## Soluble inlet wastewater proteins at ten Catalan treatment plants: July compared with December

Twenty-four-hour composite wastewater was collected at the inlets of ten treatment plants in Catalonia in December and in July. The soluble fraction, passed through a 0.2 µm filter, was profiled by label-free shotgun proteomics. Sewage proteins come from human excreta, livestock blood and processing residues, plants, bacteria and viruses.

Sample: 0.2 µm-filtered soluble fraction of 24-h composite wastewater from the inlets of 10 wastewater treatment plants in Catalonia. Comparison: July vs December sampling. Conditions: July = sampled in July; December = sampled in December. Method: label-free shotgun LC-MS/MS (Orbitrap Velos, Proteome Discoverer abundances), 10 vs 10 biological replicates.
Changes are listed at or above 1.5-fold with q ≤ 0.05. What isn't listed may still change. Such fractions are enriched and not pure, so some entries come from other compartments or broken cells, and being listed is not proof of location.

Of 651 proteins tested, 12 were higher and 17 lower in “July” than in “December”.

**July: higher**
gene_name	accession	name	organism	factor	same_direction_in
P50694	P50694	Glucan endo-1,3-beta-glucosidase	Prunus avium	32×	8/8
GAPDH	P04406	Glyceraldehyde-3-phosphate dehydrogenase	Homo sapiens	18×	9/9
CP	P69474	Capsid protein	Cucumber green mottle mosaic virus	17×	7/8
CA2	P07630	Carbonic anhydrase 2	Gallus gallus	6.2×	7/9
gdh	P24295	NAD-specific glutamate dehydrogenase	Clostridium symbiosum	4.8×	9/10
TPI1	Q29371	Triosephosphate isomerase	Sus scrofa	3.6×	10/10
GOT1	P00503	Aspartate aminotransferase, cytoplasmic	Sus scrofa	3.5×	10/10
eno1	P08734	Alpha-enolase	Xenopus laevis	3.4×	10/10
PTGDS	Q8WNM0	Prostaglandin-H2 D-isomerase	Pongo pygmaeus	3.3×	9/10
MEP1A	Q16819	Meprin A subunit alpha	Homo sapiens	3.1×	10/10
CP	Q9WDG4	Capsid protein	Pepper mild mottle virus	3×	8/9
MEP1B	Q16820	Meprin A subunit beta	Homo sapiens	2.3×	10/10

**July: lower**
symbol	protein_id	name	matched_species	factor	same_direction_in
SERPINA1	P50447	Alpha-1-antitrypsin	Sus scrofa	26×	10/10
CA1	Q1LZA1	Carbonic anhydrase 1	Bos taurus	15×	7/8
IGKV2-40	A0A087WW87	Immunoglobulin kappa variable 2-40	Homo sapiens	14×	7/8
gapA	P0A038	Glyceraldehyde-3-phosphate dehydrogenase	Staphylococcus aureus	11×	9/10
CTSH	P09668	Pro-cathepsin H	Homo sapiens	10×	9/9
SIAE	Q9HAT2	Sialate O-acetylesterase	Homo sapiens	9.7×	6/6
SERPINB4	P48594	Serpin B4	Homo sapiens	8.9×	8/8
FBN1	P98133	Fibrillin-1	Bos taurus	8.5×	8/8
SERPINB3	P29508	Serpin B3	Homo sapiens	8.4×	7/8
P93693	P93693	Serpin-Z1B	Triticum aestivum	6×	10/10
SERPINA3	P01011	Alpha-1-antichymotrypsin	Homo sapiens	4×	9/10
IAT2	P32936	Alpha-amylase/trypsin inhibitor CMb	Hordeum vulgare	3.8×	9/10
SELENBP1	Q13228	Methanethiol oxidase	Homo sapiens	3.5×	9/10
ALB	P49822	Albumin	Canis lupus	3.2×	10/10
CPB1	P15086	Carboxypeptidase B	Homo sapiens	3.1×	10/10
CSTA	P01040	Cystatin-A	Homo sapiens	2.3×	10/10

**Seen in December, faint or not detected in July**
gene_name	accession	description	replicates_detected
GPD	Q9Y796	Glyceraldehyde-3-phosphate dehydrogenase	9/10

In July, a plant glucan endo-1,3-beta-glucosidase, a glyceraldehyde-3-phosphate dehydrogenase, viral capsid proteins and the brush-border proteases meprin A subunits alpha and beta are higher. Serum and epithelial serpins (alpha-1-antitrypsin, serpins B3 and B4), erythrocyte carbonic anhydrase 1 and albumin are lower. Each month is a single day's composite sample per plant, so temperature, flow and handling on those days cannot be separated from season.